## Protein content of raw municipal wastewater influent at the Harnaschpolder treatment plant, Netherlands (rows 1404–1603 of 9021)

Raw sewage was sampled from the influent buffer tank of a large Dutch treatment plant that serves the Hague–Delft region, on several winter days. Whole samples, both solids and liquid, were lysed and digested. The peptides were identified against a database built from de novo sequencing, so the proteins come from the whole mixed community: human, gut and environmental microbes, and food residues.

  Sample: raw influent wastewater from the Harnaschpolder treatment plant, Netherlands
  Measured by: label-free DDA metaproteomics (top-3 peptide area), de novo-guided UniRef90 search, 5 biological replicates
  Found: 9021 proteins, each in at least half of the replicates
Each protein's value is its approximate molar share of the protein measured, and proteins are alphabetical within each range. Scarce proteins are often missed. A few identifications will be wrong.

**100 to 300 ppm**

| gene or accession | protein name | organism |
| --- | --- | --- |
| A0A139NKJ8 | Multiple sugar ABC transporter ATP-binding protein |  |
| A0A143Y6W8 | Large ribosomal subunit protein uL14 |  |
| A0A1C5TC86 | Trifunctional nucleotide phosphoesterase protein YfkN |  |
| A0A1G6QUI1 | Large ribosomal subunit protein uL15 |  |
| A0A1U9JNA0 | Phasin |  |
| A0A2N0URA4 | Dockerin domain-containing protein |  |
| A0A349W9M3 | Porin domain-containing protein |  |
| A0A3B9D8W9 | Flagellin |  |
| A0A3D0HNW1 | phosphoenolpyruvate carboxykinase (ATP) |  |
| A0A3D1NRC3 | TonB-dependent receptor plug domain-containing protein |  |
| A0A3D3MTK2 | Acetohydroxy-acid isomeroreductase |  |
| A0A3D4D937 | SLH domain-containing protein |  |
| A0A417TZ22 | Flagellin |  |
| A0A494T927 | Outer membrane fibronectin-binding protein |  |
| A0A494TDU8 | Periplasmic monoheme cytochrome c553 |  |
| A0A519K9K4 | Large ribosomal subunit protein uL3 |  |
| A0A5C2G0A7 | IGL c987_light_IGKV3-11_IGKJ4 | Homo sapiens |
| A0A6G8CSR6 | Cell surface protein |  |
| A0A7U9N8P7 | ABC transporter substrate-binding protein |  |
| A0A7Y5M5J6 | Cell surface protein |  |
| A0A8B3ECR4 | DUF4465 domain-containing protein |  |
| A0A939VG52 | NIF system FeS cluster assembly NifU N-terminal domain-containing protein |  |
| A0A943ULJ6 | OmpA family protein |  |
| A0A9D8QSI0 | Acyl carrier protein |  |
| A0A9D9ZZC3 | Isocitrate lyase |  |
| A0A9E0GPH2 | Rubrerythrin family protein |  |
| A0A9E0K1B4 | Glyceraldehyde-3-phosphate dehydrogenase |  |
| A2M | Alpha-2-macroglobulin | Homo sapiens |
| AACT_0557 | Cytochrome d1 heme domain protein (Cytochrome cbb3 domain) | Arcobacter acticola |
| AACT_0613 | Cold shock protein | Arcobacter acticola |
| ACRYA_1889 | Prohibitin family protein SPFH superfamily | Aliarcobacter cryaerophilus |
| ahpC | Alkyl hydroperoxide reductase C | Comamonas flocculans |
| Ahy_B09g098937 | Legume lectin domain-containing protein | Arachis hypogaea |
| ALO75_200052 | sn-glycerol-3-phosphate transporter | Pseudomonas syringae |
| AMD01_15525 | Alpha-amylase | Priestia koreensis |
| AN401_04210 | Formate acetyltransferase | Zobellella denitrificans |
| atpE | ATP synthase subunit c | Cloacibacterium normanense |
| BHV80_17635 | Uncharacterized protein | Phocaeicola vulgatus |
| BiP/grp78 | Glucose-regulated protein 78 | Solanum lycopersicum |
| BvMPK_2937 | Tetratricopeptide repeat | Phocaeicola vulgatus |
| C6X1Z4 | Small ribosomal subunit protein uS3 |  |
| C802_01709 | RidA family protein | Phocaeicola sartorii |
| C802_04502 | DUF4465 domain-containing protein | Phocaeicola sartorii |
| CEACAM6 | Cell adhesion molecule CEACAM6 | Homo sapiens |
| CIPAW_01G184200 | Cupin type-1 domain-containing protein | Carya illinoinensis |
| CJ671_08235 | Plasminogen-binding protein PgbB | Aliarcobacter cryaerophilus |
| CJ673_05695 | DUF904 domain-containing protein | Aliarcobacter cryaerophilus |
| D3IDI6 | Small ribosomal subunit protein uS12 |  |
| D4CHK0 | 3-hydroxyacyl-CoA dehydrogenase NAD binding domain protein |  |
| D7V20_16140 | Alpha/beta hydrolase | Acinetobacter rongchengensis |
| DNK49_11970 | Nitrite reductase | Parazoarcus communis |
| DW079_10215 | TonB-dependent receptor | Segatella copri |
| DW150_17205 | RidA family protein | Phocaeicola vulgatus |
| DW150_20210 | Tetratricopeptide repeat protein | Phocaeicola vulgatus |
| DW193_03665 | TonB-dependent receptor | Phocaeicola vulgatus |
| DW775_15520 | Flagellin | Agathobacter rectalis |
| DWW14_20775 | Ferritin | Bacteroides uniformis |
| DWW35_04810 | Aminotransferase | Segatella copri |
| DWX04_13310 | Tetratricopeptide repeat protein | Phocaeicola vulgatus |
| E1I98_14465 | TonB-dependent receptor | Phocaeicola dorei |
| E5VAK0 | Co-chaperonin GroES |  |
| E5VCY3 | Ferritin |  |
| EH214_01096 | TPR repeat protein | Phocaeicola vulgatus |
| eno | Enolase | Riemerella anatipestifer |
| ERS852457_00819 | DUF4465 domain-containing protein | Phocaeicola vulgatus |
| F2DEP7 | Fatty acid synthase | Hordeum vulgare |
| F7D25_01405 | DUF1735 domain-containing protein | Segatella copri |
| F7D42_00165 | Uncharacterized protein | Segatella copri |
| F7D73_11665 | Hemin receptor | Segatella copri |
| F7D73_12005 | TonB-dependent receptor | Segatella copri |
| F7D73_12025 | RagB/SusD family nutrient uptake outer membrane protein | Segatella copri |
| fba | Fructose-bisphosphate aldolase | Streptococcus pyogenes |
| gap | Glyceraldehyde-3-phosphate dehydrogenase | Pseudoleptotrichia goodfellowii |
| gap | Glyceraldehyde-3-phosphate dehydrogenase | Segatella copri |
| gdh | Glutamate dehydrogenase | Alistipes putredinis |
| glnA_2 | Glutamine synthetase | Planctopirus ephydatiae |
| gno_2 | 3-oxoacyl-ACP reductase | Faecalibacterium prausnitzii |
| gpmI | 2 3-bisphosphoglycerate-independent phosphoglycerate mutase | Segatella copri |
| groES | Co-chaperonin GroES | Prevotella heparinolytica |
| groES | Co-chaperonin GroES | Phocaeicola vulgatus |
| guaB | Inosine-5'-monophosphate dehydrogenase | Trichococcus ilyis |
| HMPREF1536_02373 | DUF4465 domain-containing protein | Parabacteroides gordonii |
| hupB | DNA-binding protein HU-beta | Pseudomonas aeruginosa |
| hupB | Bacterial nucleoid protein HU beta subunit | Halopseudomonas sabulinigri |
| hupB_1 | DNA-binding protein HU | Pseudomonas putida |
| JCM15093_1902 | DUF3869 domain-containing protein | Bacteroides graminisolvens |
| KQS_03690 | Probable outer membrane protein | Flavobacterium indicum |
| KRT6A | Keratin, type II cytoskeletal 6A | Homo sapiens |
| LOC111006180 | Histone H4 | Momordica charantia |
| LOC111017005 | Histone H4 | Momordica charantia |
| malP | Alpha-1 4 glucan phosphorylase | Aeromonas salmonicida |
| MPO | Myeloperoxidase | Homo sapiens |
| O1433_16320 | DUF4465 domain-containing protein | Bacteroides fragilis |
| omp48 | Outer membrane protein | Aeromonas hydrophila |
| oppA | Stage 0 sporulation protein KA | Faecalibacterium prausnitzii |
| otcC-2 | Ornithine carbamoyltransferase | Laribacter hongkongensis |
| P02872 | Galactose-binding lectin | Arachis hypogaea |
| P08688 | Albumin-2 | Pisum sativum |
| P16348 | Aspartic protease inhibitor 11 | Solanum tuberosum |
| P17979 | Aspartic protease inhibitor 8 | Solanum tuberosum |
| P49118 | Luminal-binding protein | Solanum lycopersicum |
| PATB2 | Patatin-B2 | Solanum tuberosum |
| pckA | Phosphoenolpyruvate carboxykinase (ATP) | Bergeyella cardium |
| pckA | Phosphoenolpyruvate carboxykinase (ATP) | Kaistella carnis |
| pgk | Phosphoglycerate kinase | Streptococcus pneumoniae |
| PGLYRP1 | Peptidoglycan recognition protein 1 | Homo sapiens |
| phaJ | (R)-specific enoyl-CoA hydratase | Zoogloea ramigera |
| pnp | Polyribonucleotide nucleotidyltransferase | Cloacibacterium normanense |
| ppdK | Pyruvate phosphate dikinase | Subdoligranulum variabile |
| Premu_0335 | DUF2795 domain-containing protein | Hallella multisaccharivorax |
| PREVCOP_04055 | Aldose 1-epimerase | Segatella copri |
| PREVCOP_04580 | Outer membrane protein beta-barrel domain-containing protein | Segatella copri |
| PREVCOP_05152 | Lipoprotein | Segatella copri |
| prpC | Citrate synthase | Aliarcobacter thereius |
| pta | Phosphate acetyltransferase | Faecalibacterium prausnitzii |
| R5JPV2 | Phosphoenolpyruvate carboxykinase (ATP) |  |
| R5UZM0 | Carbohydrate ABC transporter substrate-binding protein CUT1 family (TC 3.A.1.1.-) |  |
| R6C7J1 | ABC transporter solute-binding protein |  |
| R7IRC9 | Chaperone protein DnaK |  |
| RJG51_01210 | C-type cytochrome | Arcobacter sp. AZ-2023 |
| rplC | Large ribosomal subunit protein uL3 | Flavobacterium silvaticum |
| rplR | Large ribosomal subunit protein uL18 | Aeromonas caviae |
| rplV | Large ribosomal subunit protein uL22 | Blautia pseudococcoides |
| rpmA | Large ribosomal subunit protein bL27 | Aliarcobacter butzleri |
| rpsA | 30S ribosomal protein S1 | Candidatus Ishikawaella capsulata Mpkobe |
| rpsI | Small ribosomal subunit protein uS9 | Hoylesella timonensis |
| rpsM | Small ribosomal subunit protein uS13 | Aeromonas hydrophila |
| RVH45_10300 | TonB-dependent receptor | Phocaeicola dorei |
| SAMN05216296_1342 | Bacterial nucleoid protein HU beta subunit | Pseudomonas pohangensis |
| SAMN05660349_00920 | Iron complex outermembrane recepter protein | Parabacteroides chartae |
| sdhB | Succinate dehydrogenase iron-sulfur subunit | Acinetobacter baumannii |
| SOD1 | Superoxide dismutase [Cu-Zn] | Homo sapiens |
| Tci_000491 | Elongation factor G mitochondrial | Tanacetum cinerariifolium |
| TGM3 | Protein-glutamine gamma-glutamyltransferase E | Homo sapiens |
| tig | Trigger factor | Arcobacter sp. AZ-2023 |
| tpiA_2 | Triosephosphate isomerase | Blautia producta |
| trxA | Thioredoxin | Segatella copri |
| trxB | Thioredoxin reductase | Cloacibacterium normanense |
| tuf | Elongation factor Tu | Lactovum miscens |
| tufB | Elongation factor Tu | Lactococcus termiticola |
| UniRef100_UPI00046D8DD1 | 50S ribosomal protein L18 |  |
| UniRef100_UPI0005CF30B9 | 2 3 4 5-tetrahydropyridine-2 6-dicarboxylate N-succinyltransferase |  |
| UniRef100_UPI0009291214 | 50S ribosomal protein L18 |  |
| UniRef100_UPI000B9AE30F | 50S ribosomal protein L18 |  |
| UniRef100_UPI000E42F41A | TonB-dependent receptor |  |
| UniRef100_UPI000E4799DD | hypothetical protein |  |
| UniRef100_UPI001105776B | TonB-dependent receptor |  |
| UniRef100_UPI00112F3479 | c-type cytochrome |  |
| UniRef100_UPI00112F6DFC | trigger factor |  |
| UniRef100_UPI00155DE15A | hypothetical protein |  |
| UniRef100_UPI0015E1E168 | maltoporin |  |
| UniRef100_UPI00196B9AB8 | ABC transporter substrate-binding protein |  |
| UniRef100_UPI001AE0BDCA | maltoporin |  |
| UniRef100_UPI001B32625B | 50S ribosomal protein L18 |  |
| UniRef100_UPI001C25D55B | DUF4465 domain-containing protein |  |
| UniRef100_UPI001C2B9462 | hypothetical protein |  |
| UniRef100_UPI001C377485 | DUF4465 domain-containing protein |  |
| UniRef100_UPI001CBDA8A5 | DUF4465 domain-containing protein |  |
| UniRef100_UPI001F2D81B4 | DUF4465 domain-containing protein |  |
| UniRef100_UPI002165CC14 | hypothetical protein |  |
| UniRef100_UPI0021B5F1C0 | c-type cytochrome |  |
| UniRef100_UPI00223F8CF2 | 50S ribosomal protein L18 |  |
| UniRef100_UPI00227C3F35 | 50S ribosomal protein L18 |  |
| UniRef100_UPI0024099D4F | carboxypeptidase-like regulatory domain-containing protein |  |
| UniRef100_UPI00258E9F1A | DUF4465 domain-containing protein |  |
| UniRef100_UPI0025953129 | hypothetical protein |  |
| UniRef100_UPI0026F2A462 | DUF4465 domain-containing protein |  |
| UniRef100_UPI0028089774 | TonB-dependent receptor |  |
| UniRef100_UPI0029C09693 | maltoporin |  |
| UniRef100_UPI002B2483AD | porin |  |
| UniRef100_UPI002B48F766 | ABC transporter substrate-binding protein |  |
| UniRef90_UPI000620A91D | Ig gamma-1 chain C region |  |
| UniRef90_UPI0006D849C7 | formate--tetrahydrofolate ligase |  |
| UniRef90_UPI000711F341 | chaperone DNAk |  |
| UniRef90_UPI000BB34849 | 50S ribosomal protein L3 |  |
| UniRef90_UPI000EF5026D | porin |  |
| UniRef90_UPI0012F4B456 | uncharacterized protein LOC101218464 |  |
| UniRef90_UPI001357A03B | formate--tetrahydrofolate ligase |  |
| UniRef90_UPI00145C577E | amino acid ABC transporter substrate-binding protein |  |
| UniRef90_UPI0015E1E168 | maltoporin |  |
| UniRef90_UPI0019087246 | nucleoid-associated protein HU-beta |  |
| UniRef90_UPI001919DE46 | peptidylprolyl isomerase |  |
| UniRef90_UPI0019D5C24C | HU family DNA-binding protein |  |
| UniRef90_UPI001CC4258B | porin |  |
| UniRef90_UPI001F145F2C | 50S ribosomal protein L3 |  |
| UniRef90_UPI002010A8EC | 50S ribosomal protein L3 |  |
| UniRef90_UPI0022254C7F | 50S ribosomal protein L3 |  |
| UniRef90_UPI0023511F87 | HU family DNA-binding protein |  |
| UniRef90_UPI0023566C71 | flagellin |  |
| UniRef90_UPI00237DC6F7 | Dps family protein |  |
| UniRef90_UPI0023DC4CCF | cell surface protein |  |
| UniRef90_UPI0023F36A83 | intelectin-2 isoform X1 |  |
| UniRef90_UPI002627204F | porin |  |
| UniRef90_UPI00265A96CD | 50S ribosomal protein L23 |  |
| UniRef90_UPI0026F06EE2 | hypothetical protein |  |
| UniRef90_UPI0026F2A462 | DUF4465 domain-containing protein |  |
| UniRef90_UPI00273C0A89 | hypothetical protein |  |
| UniRef90_UPI002B2483AD | porin |  |
| UniRef90_UPI00300ABD8B | GTP-binding protein |  |
| yabJ | 2-iminobutanoate/2-iminopropanoate deaminase | Phocaeicola vulgatus |